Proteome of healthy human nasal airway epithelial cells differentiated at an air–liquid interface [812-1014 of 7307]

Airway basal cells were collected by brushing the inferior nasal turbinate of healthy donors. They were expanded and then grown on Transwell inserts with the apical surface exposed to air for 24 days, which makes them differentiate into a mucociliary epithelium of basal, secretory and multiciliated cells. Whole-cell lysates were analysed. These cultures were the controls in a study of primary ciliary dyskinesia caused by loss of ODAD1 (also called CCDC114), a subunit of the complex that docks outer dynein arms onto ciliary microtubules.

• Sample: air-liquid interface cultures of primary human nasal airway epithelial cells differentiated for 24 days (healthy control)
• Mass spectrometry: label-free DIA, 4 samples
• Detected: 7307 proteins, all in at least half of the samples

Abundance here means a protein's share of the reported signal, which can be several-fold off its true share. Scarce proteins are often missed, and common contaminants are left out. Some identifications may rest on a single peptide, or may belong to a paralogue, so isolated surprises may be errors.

812. PCNA (Proliferating cell nuclear antigen) [P12004] | 210 ppm
813. SDHB (Succinate dehydrogenase [ubiquinone] iron-sulfur subunit, mitochondrial) [P21912] | 210 ppm
814. NDRG2 (Protein NDRG2) [Q9UN36] | 210 ppm
815. MESD (LRP chaperone MESD) [Q14696] | 210 ppm
816. CRABP2 (Cellular retinoic acid-binding protein 2) [P29373] | 210 ppm
817. PYGL (Glycogen phosphorylase, liver form) [P06737] | 210 ppm
818. KIF5B (Kinesin-1 heavy chain) [P33176] | 210 ppm
819. VARS1 (Valine--tRNA ligase) [P26640] | 210 ppm
820. TPT1 (Translationally-controlled tumor protein) [P13693] | 210 ppm
821. CNOT1 (CCR4-NOT transcription complex subunit 1) [A5YKK6] | 210 ppm
822. RPS27 (Small ribosomal subunit protein eS27) [P42677] | 210 ppm
823. HNRNPH2 (Heterogeneous nuclear ribonucleoprotein H2) [P55795] | 210 ppm
824. PPCS (Phosphopantothenate--cysteine ligase) [Q9HAB8] | 210 ppm
825. FSCN1 (Fascin) [Q16658] | 210 ppm
826. SEPTIN11 (Septin-11) [Q9NVA2] | 210 ppm
827. AP2B1 (AP-2 complex subunit beta) [P63010] | 210 ppm
828. HM13 (Signal peptide peptidase) [Q8TCT9] | 210 ppm
829. MOGS (Mannosyl-oligosaccharide glucosidase) [Q13724] | 210 ppm
830. SPAG6 (Sperm-associated antigen 6) [O75602] | 210 ppm
831. SCCPDH (Saccharopine dehydrogenase-like oxidoreductase) [Q8NBX0] | 210 ppm
832. EIF3C (Eukaryotic translation initiation factor 3 subunit C) [Q99613] | 210 ppm
833. LMO7 (LIM domain only protein 7) [Q8WWI1] | 200 ppm
834. ACOT9 (Acyl-coenzyme A thioesterase 9, mitochondrial) [Q9Y305] | 200 ppm
835. OCIAD1 (OCIA domain-containing protein 1) [Q9NX40] | 200 ppm
836. LCN2 (Neutrophil gelatinase-associated lipocalin) [P80188] | 200 ppm
837. CAT (Catalase) [P04040] | 200 ppm
838. BZW1 (eIF5-mimic protein 2) [Q7L1Q6] | 200 ppm
839. YWHAH (14-3-3 protein eta) [Q04917] | 200 ppm
840. GRHPR (Glyoxylate reductase/hydroxypyruvate reductase) [Q9UBQ7] | 200 ppm
841. NIPSNAP1 (Protein NipSnap homolog 1) [Q9BPW8] | 200 ppm
842. FBL (rRNA 2'-O-methyltransferase fibrillarin) [P22087] | 200 ppm
843. PRMT5 (Protein arginine N-methyltransferase 5) [O14744] | 200 ppm
844. ERLIN2 (Erlin-2) [O94905] | 200 ppm
845. KTN1 (Kinectin) [Q86UP2] | 200 ppm
846. GNAQ (Guanine nucleotide-binding protein G(q) subunit alpha) [P50148] | 200 ppm
847. SEC22B (Vesicle-trafficking protein SEC22b) [O75396] | 200 ppm
848. NUP153 (Nuclear pore complex protein Nup153) [P49790] | 200 ppm
849. TSN (Translin) [Q15631] | 200 ppm
850. SYTL1 (Synaptotagmin-like protein 1) [Q8IYJ3] | 200 ppm
851. WASF2 (Actin-binding protein WASF2) [Q9Y6W5] | 200 ppm
852. MAP1A (Microtubule-associated protein 1A) [P78559] | 200 ppm
853. SEC23B (Protein transport protein Sec23B) [Q15437] | 200 ppm
854. DAD1 (Dolichyl-diphosphooligosaccharide--protein glycosyltransferase subunit DAD1) [P61803] | 200 ppm
855. NQO1 (NAD(P)H dehydrogenase [quinone] 1) [P15559] | 200 ppm
856. MTHFD1 (C-1-tetrahydrofolate synthase, cytoplasmic) [P11586] | 200 ppm
857. AQP5 (Aquaporin-5) [P55064] | 200 ppm
858. NDUFB11 (NADH dehydrogenase [ubiquinone] 1 beta subcomplex subunit 11, mitochondrial) [Q9NX14] | 200 ppm
859. RPS24 (Small ribosomal subunit protein eS24) [P62847] | 200 ppm
860. AKR1B1 (Aldo-keto reductase family 1 member B1) [P15121] | 200 ppm
861. DNAJB1 (DnaJ homolog subfamily B member 1) [P25685] | 200 ppm
862. ITGA2 (Integrin alpha-2) [P17301] | 200 ppm
863. FLNA (Filamin-A) [P21333] | 200 ppm
864. PRMT1 (Protein arginine N-methyltransferase 1) [Q99873] | 200 ppm
865. ATP5MK (ATP synthase F(0) complex subunit k, mitochondrial) [Q96IX5] | 200 ppm
866. MSN (Moesin) [P26038] | 200 ppm
867. RPL36A (Large ribosomal subunit protein eL42) [P83881] | 200 ppm
868. SF1 (Splicing factor 1) [Q15637] | 200 ppm
869. KRAS (GTPase KRas) [P01116] | 200 ppm
870. TSPAN3 (Tetraspanin-3) [O60637] | 200 ppm
871. SARG (Specifically androgen-regulated gene protein) [Q9BW04] | 200 ppm
872. CPSF7 (Cleavage and polyadenylation specificity factor subunit 7) [Q8N684] | 200 ppm
873. TPM3 (Tropomyosin alpha-3 chain) [P06753] | 200 ppm
874. DGLUCY (D-glutamate cyclase, mitochondrial) [Q7Z3D6] | 200 ppm
875. NNT (NAD(P) transhydrogenase, mitochondrial) [Q13423] | 200 ppm
876. CALU (Calumenin) [O43852] | 200 ppm
877. VWA5A (von Willebrand factor A domain-containing protein 5A) [O00534] | 200 ppm
878. PYCARD (Apoptosis-associated speck-like protein containing a CARD) [Q9ULZ3] | 200 ppm
879. SRRT (Serrate RNA effector molecule homolog) [Q9BXP5] | 190 ppm
880. PPP2CB (Serine/threonine-protein phosphatase 2A catalytic subunit beta isoform) [P62714] | 190 ppm
881. STARD10 (START domain-containing protein 10) [Q9Y365] | 190 ppm
882. UQCRQ (Cytochrome b-c1 complex subunit 8) [O14949] | 190 ppm
883. APMAP (Adipocyte plasma membrane-associated protein) [Q9HDC9] | 190 ppm
884. NME2P1 (Putative nucleoside diphosphate kinase) [O60361] | 190 ppm
885. DDX5 (Probable ATP-dependent RNA helicase DDX5) [P17844] | 190 ppm
886. SEC31A (Protein transport protein Sec31A) [O94979] | 190 ppm
887. PML (Protein PML) [P29590] | 190 ppm
888. COPA (Coatomer subunit alpha) [P53621] | 190 ppm
889. MAVS (Mitochondrial antiviral-signaling protein) [Q7Z434] | 190 ppm
890. TJP3 (Tight junction protein ZO-3) [O95049] | 190 ppm
891. LRRC47 (Leucine-rich repeat-containing protein 47) [Q8N1G4] | 190 ppm
892. LMAN2 (Vesicular integral-membrane protein VIP36) [Q12907] | 190 ppm
893. CORO1B (Coronin-1B) [Q9BR76] | 190 ppm
894. CPNE3 (Copine-3) [O75131] | 190 ppm
895. GFPT1 (Glutamine--fructose-6-phosphate aminotransferase [isomerizing] 1) [Q06210] | 190 ppm
896. CES1 (Liver carboxylesterase 1) [P23141] | 190 ppm
897. SSR4 (Translocon-associated protein subunit delta) [P51571] | 190 ppm
898. RAB6A (Ras-related protein Rab-6A) [P20340] | 190 ppm
899. CDC42 (Cell division control protein 42 homolog) [P60953] | 190 ppm
900. EWSR1 (RNA-binding protein EWS) [Q01844] | 190 ppm
901. PPP2R2A (Serine/threonine-protein phosphatase 2A 55 kDa regulatory subunit B alpha isoform) [P63151] | 190 ppm
902. CAPZA2 (F-actin-capping protein subunit alpha-2) [P47755] | 190 ppm
903. RBM39 (RNA-binding protein 39) [Q14498] | 190 ppm
904. MYCBP (c-Myc-binding protein) [Q99417] | 190 ppm
905. SACM1L (Phosphatidylinositol-3-phosphatase SAC1) [Q9NTJ5] | 190 ppm
906. API5 (Apoptosis inhibitor 5) [Q9BZZ5] | 190 ppm
907. CKM (Creatine kinase M-type) [P06732] | 190 ppm
908. EIF3B (Eukaryotic translation initiation factor 3 subunit B) [P55884] | 190 ppm
909. TXNDC5 (Thioredoxin domain-containing protein 5) [Q8NBS9] | 190 ppm
910. WARS1 (Tryptophan--tRNA ligase, cytoplasmic) [P23381] | 190 ppm
911. CHMP1B (Charged multivesicular body protein 1b) [Q7LBR1] | 190 ppm
912. DNAJA1 (DnaJ homolog subfamily A member 1) [P31689] | 190 ppm
913. NDUFA10 (NADH dehydrogenase [ubiquinone] 1 alpha subcomplex subunit 10, mitochondrial) [O95299] | 190 ppm
914. RPL21 (Large ribosomal subunit protein eL21) [P46778] | 190 ppm
915. PRR15 (Proline-rich protein 15) [Q8IV56] | 190 ppm
916. NARS1 (Asparagine--tRNA ligase, cytoplasmic) [O43776] | 190 ppm
917. ACLY (ATP-citrate synthase) [P53396] | 190 ppm
918. LRBA (Lipopolysaccharide-responsive and beige-like anchor protein) [P50851] | 190 ppm
919. MCCC2 (Methylcrotonoyl-CoA carboxylase beta chain, mitochondrial) [Q9HCC0] | 190 ppm
920. UPK1B (Uroplakin-1b) [O75841] | 190 ppm
921. CLIC3 (Chloride intracellular channel protein 3) [O95833] | 190 ppm
922. IFI30 (Gamma-interferon-inducible lysosomal thiol reductase) [P13284] | 190 ppm
923. TMX1 (Thioredoxin-related transmembrane protein 1) [Q9H3N1] | 190 ppm
924. NIT1 (Deaminated glutathione amidase) [Q86X76] | 190 ppm
925. LIN7C (Protein lin-7 homolog C) [Q9NUP9] | 190 ppm
926. PRKACA (cAMP-dependent protein kinase catalytic subunit alpha) [P17612] | 190 ppm
927. PI3 (Elafin) [P19957] | 190 ppm
928. ACP1 (Low molecular weight phosphotyrosine protein phosphatase) [P24666] | 190 ppm
929. EBP (3-beta-hydroxysteroid-Delta(8),Delta(7)-isomerase) [Q15125] | 190 ppm
930. PSMB4 (Proteasome subunit beta type-4) [P28070] | 190 ppm
931. GLRX (Glutaredoxin-1) [P35754] | 190 ppm
932. TARS1 (Threonine--tRNA ligase 1, cytoplasmic) [P26639] | 180 ppm
933. SEC23A (Protein transport protein Sec23A) [Q15436] | 180 ppm
934. MICALL1 (MICAL-like protein 1) [Q8N3F8] | 180 ppm
935. SLC27A2 (Long-chain fatty acid transport protein 2) [O14975] | 180 ppm
936. ANP32B (Acidic leucine-rich nuclear phosphoprotein 32 family member B) [Q92688] | 180 ppm
937. PCK2 (Phosphoenolpyruvate carboxykinase [GTP], mitochondrial) [Q16822] | 180 ppm
938. SF3B2 (Splicing factor 3B subunit 2) [Q13435] | 180 ppm
939. MIPEP (Mitochondrial intermediate peptidase) [Q99797] | 180 ppm
940. UBQLN2 (Ubiquilin-2) [Q9UHD9] | 180 ppm
941. LZTFL1 (Leucine zipper transcription factor-like protein 1) [Q9NQ48] | 180 ppm
942. TOR1AIP1 (Torsin-1A-interacting protein 1) [Q5JTV8] | 180 ppm
943. TAF15 (TATA-binding protein-associated factor 2N) [Q92804] | 180 ppm
944. ALDH16A1 (Aldehyde dehydrogenase family 16 member A1) [Q8IZ83] | 180 ppm
945. UQCRB (Cytochrome b-c1 complex subunit 7) [P14927] | 180 ppm
946. SEC13 (Protein SEC13 homolog) [P55735] | 180 ppm
947. MAPK1 (Mitogen-activated protein kinase 1) [P28482] | 180 ppm
948. HYOU1 (Hypoxia up-regulated protein 1) [Q9Y4L1] | 180 ppm
949. A2ML1 (Alpha-2-macroglobulin-like protein 1) [A8K2U0] | 180 ppm
950. TWF1 (Twinfilin-1) [Q12792] | 180 ppm
951. ARPC5L (Actin-related protein 2/3 complex subunit 5-like protein) [Q9BPX5] | 180 ppm
952. SF3B1 (Splicing factor 3B subunit 1) [O75533] | 180 ppm
953. SH3GL1 (Endophilin-A2) [Q99961] | 180 ppm
954. BAIAP2 (BAR/IMD domain-containing adapter protein 2) [Q9UQB8] | 180 ppm
955. UPF1 (Regulator of nonsense transcripts 1) [Q92900] | 180 ppm
956. CES2 (Cocaine esterase) [O00748] | 180 ppm
957. DDX3X (ATP-dependent RNA helicase DDX3X) [O00571] | 180 ppm
958. SPATS2L (SPATS2-like protein) [Q9NUQ6] | 180 ppm
959. PSMC2 (26S proteasome regulatory subunit 7) [P35998] | 180 ppm
960. CNP (2',3'-cyclic-nucleotide 3'-phosphodiesterase) [P09543] | 180 ppm
961. BCAS1 (Breast carcinoma-amplified sequence 1) [O75363] | 180 ppm
962. SEC61A1 (Protein transport protein Sec61 subunit alpha isoform 1) [P61619] | 180 ppm
963. YARS1 (Tyrosine--tRNA ligase, cytoplasmic) [P54577] | 180 ppm
964. SNRNP200 (U5 small nuclear ribonucleoprotein 200 kDa helicase) [O75643] | 180 ppm
965. PUDP (Pseudouridine-5'-phosphatase) [Q08623] | 180 ppm
966. NMES1 (Normal mucosa of esophagus-specific gene 1 protein) [Q9C002] | 180 ppm
967. G3BP1 (Ras GTPase-activating protein-binding protein 1) [Q13283] | 180 ppm
968. SNRPB (Small nuclear ribonucleoprotein-associated proteins B and B') [P14678] | 180 ppm
969. GNAI3 (Guanine nucleotide-binding protein G(i) subunit alpha-3) [P08754] | 180 ppm
970. TWF2 (Twinfilin-2) [Q6IBS0] | 180 ppm
971. EFHD2 (EF-hand domain-containing protein D2) [Q96C19] | 180 ppm
972. CSTF2 (Cleavage stimulation factor subunit 2) [P33240] | 180 ppm
973. ADRM1 (Proteasomal ubiquitin receptor ADRM1) [Q16186] | 180 ppm
974. NDUFB8 (NADH dehydrogenase [ubiquinone] 1 beta subcomplex subunit 8, mitochondrial) [O95169] | 180 ppm
975. DPCD (Protein DPCD) [Q9BVM2] | 180 ppm
976. HCFC1 (Host cell factor 1) [P51610] | 180 ppm
977. LUC7L2 (Putative RNA-binding protein Luc7-like 2) [Q9Y383] | 180 ppm
978. PSMB1 (Proteasome subunit beta type-1) [P20618] | 180 ppm
979. MAP2K2 (Dual specificity mitogen-activated protein kinase kinase 2) [P36507] | 180 ppm
980. NDUFS3 (NADH dehydrogenase [ubiquinone] iron-sulfur protein 3, mitochondrial) [O75489] | 180 ppm
981. DSP (Desmoplakin) [P15924] | 180 ppm
982. GGH (Gamma-glutamyl hydrolase) [Q92820] | 180 ppm
983. CKMT1A (Creatine kinase U-type, mitochondrial) [P12532] | 180 ppm
984. VAPB (Vesicle-associated membrane protein-associated protein B/C) [O95292] | 180 ppm
985. APPL2 (DCC-interacting protein 13-beta) [Q8NEU8] | 180 ppm
986. DLG1 (Disks large homolog 1) [Q12959] | 170 ppm
987. IARS1 (Isoleucine--tRNA ligase, cytoplasmic) [P41252] | 170 ppm
988. HNRNPAB (Heterogeneous nuclear ribonucleoprotein A/B) [Q99729] | 170 ppm
989. FLOT1 (Flotillin-1) [O75955] | 170 ppm
990. RSU1 (Ras suppressor protein 1) [Q15404] | 170 ppm
991. ECPAS (Proteasome adapter and scaffold protein ECM29) [Q5VYK3] | 170 ppm
992. CPT2 (Carnitine O-palmitoyltransferase 2, mitochondrial) [P23786] | 170 ppm
993. MRPL11 (Large ribosomal subunit protein uL11m) [Q9Y3B7] | 170 ppm
994. NAGK (N-acetyl-D-glucosamine kinase) [Q9UJ70] | 170 ppm
995. DYNLRB1 (Dynein light chain roadblock-type 1) [Q9NP97] | 170 ppm
996. ACSL3 (Fatty acid CoA ligase Acsl3) [O95573] | 170 ppm
997. SCRIB (Protein scribble homolog) [Q14160] | 170 ppm
998. REEP5 (Receptor expression-enhancing protein 5) [Q00765] | 170 ppm
999. SNRPA (U1 small nuclear ribonucleoprotein A) [P09012] | 170 ppm
1000. PGRMC1 (Membrane-associated progesterone receptor component 1) [O00264] | 170 ppm
1001. MARS1 (Methionine--tRNA ligase, cytoplasmic) [P56192] | 170 ppm
1002. TES (Testin) [Q9UGI8] | 170 ppm
1003. ALDH18A1 (Delta-1-pyrroline-5-carboxylate synthase) [P54886] | 170 ppm
1004. TRIM22 (E3 ubiquitin-protein ligase TRIM22) [Q8IYM9] | 170 ppm
1005. PCBD1 (Pterin-4-alpha-carbinolamine dehydratase) [P61457] | 170 ppm
1006. PIN1 (Peptidyl-prolyl cis-trans isomerase NIMA-interacting 1) [Q13526] | 170 ppm
1007. AP3B1 (AP-3 complex subunit beta-1) [O00203] | 170 ppm
1008. VPS4B (Vacuolar protein sorting-associated protein 4B) [O75351] | 170 ppm
1009. ADAM10 (Disintegrin and metalloproteinase domain-containing protein 10) [O14672] | 170 ppm
1010. LPP (Lipoma-preferred partner) [Q93052] | 170 ppm
1011. GCHFR (GTP cyclohydrolase 1 feedback regulatory protein) [P30047] | 170 ppm
1012. UBE2L3 (Ubiquitin-conjugating enzyme E2 L3) [P68036] | 170 ppm
1013. SUMF2 (Inactive C-alpha-formylglycine-generating enzyme 2) [Q8NBJ7] | 170 ppm
1014. CD2AP (CD2-associated protein) [Q9Y5K6] | 170 ppm